Saccharomyces cerevisiae YDL199C (Putative metabolite transport protein YDL199C)

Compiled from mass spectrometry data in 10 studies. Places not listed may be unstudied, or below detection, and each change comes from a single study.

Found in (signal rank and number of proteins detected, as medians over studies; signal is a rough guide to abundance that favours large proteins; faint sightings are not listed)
meiotic cells; rank 1300 of 2600 (1 study)

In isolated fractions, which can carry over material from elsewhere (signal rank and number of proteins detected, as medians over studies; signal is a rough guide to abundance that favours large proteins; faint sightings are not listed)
cultured cells, vacuolar membrane; rank 640 of 2600 (1 study)

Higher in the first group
2 h glycerol at 37°C vs glucose, wild type, in Saccharomyces cerevisiae BY4741 cells: 4× (n=4)
oleate vs glucose as carbon source, in whole cells of Saccharomyces cerevisiae strain BY4741: 2× (n=4)

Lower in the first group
2 h recovery vs YPE growth, wild type, in Saccharomyces cerevisiae cells: 2.2× (n=3)
pho81 deletion vs wild type, both under phosphate starvation, in Saccharomyces cerevisiae W303-derived yeast cells: 2.3× (n=3)
atg13 pho81 double deletion vs wild type, both under phosphate starvation, in Saccharomyces cerevisiae W303-derived yeast cells: 2.2× (n=3)
atg13 deletion vs wild type, both under nitrogen starvation, in Saccharomyces cerevisiae W303-derived yeast cells: 3.6× (n=3)

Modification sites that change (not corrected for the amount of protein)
S20 phosphorylation (Q12407): 8 days of starvation vs exponential growth, both untreated, in Saccharomyces cerevisiae cells grown in SD medium: quantified only in day 8 untreated (n=3)
S64 phosphorylation (Q12407): starvation vs exponential growth, in Saccharomyces cerevisiae BY4741 cells: 5.6× higher (n=2)
S65 phosphorylation (Q12407): PKA inhibitor vs untreated, in exponential growth, in Saccharomyces cerevisiae cells grown in SD medium: 3.8× higher (n=3)
S65 phosphorylation (Q12407): heat shock vs exponential growth, both untreated, in Saccharomyces cerevisiae cells grown in SD medium: 3.4× higher (n=3)
S65 phosphorylation (Q12407): nitrogen starvation vs exponential growth, wild type, in Saccharomyces cerevisiae wild-type cells grown in synthetic dextrose complete medium: 1.7× lower (n=6)
S65 phosphorylation (Q12407): starvation vs exponential growth, in Saccharomyces cerevisiae BY4741 cells: 7.4× higher (n=2)
S654 phosphorylation (Q12407): nitrogen starvation vs exponential growth, wild type, in Saccharomyces cerevisiae wild-type cells grown in synthetic dextrose complete medium: 1.8× lower (n=6)
S680 phosphorylation (Q12407): starvation vs exponential growth, in Saccharomyces cerevisiae BY4741 cells: 13× higher (n=2)
S69 phosphorylation (Q12407): PKA inhibitor vs untreated, in exponential growth, in Saccharomyces cerevisiae cells grown in SD medium: 2.8× higher (n=3)
S83 phosphorylation (Q12407): 8 days of starvation vs exponential growth, both untreated, in Saccharomyces cerevisiae cells grown in SD medium: quantified only in day 8 untreated (n=3)
S83 phosphorylation (Q12407): nitrogen starvation vs exponential growth, wild type, in Saccharomyces cerevisiae wild-type cells grown in synthetic dextrose complete medium: 2.4× higher (n=6)
S90 phosphorylation (Q12407): rapamycin for 1 h vs untreated, in npr1 deletion cells, in Saccharomyces cerevisiae cells grown in synthetic dextrose complete medium: 3.5× lower (n=3)
S90 phosphorylation (Q12407): nitrogen starvation vs exponential growth, wild type, in Saccharomyces cerevisiae wild-type cells grown in synthetic dextrose complete medium: 1.6× lower (n=6)
T61 phosphorylation (Q12407): starvation vs exponential growth, in Saccharomyces cerevisiae BY4741 cells: 5.5× higher (n=2)
T86 phosphorylation (Q12407): nitrogen starvation vs exponential growth, wild type, in Saccharomyces cerevisiae wild-type cells grown in synthetic dextrose complete medium: 2.5× higher (n=6)
T86 phosphorylation (Q12407): starvation vs exponential growth, in Saccharomyces cerevisiae BY4741 cells: 12× higher (n=2)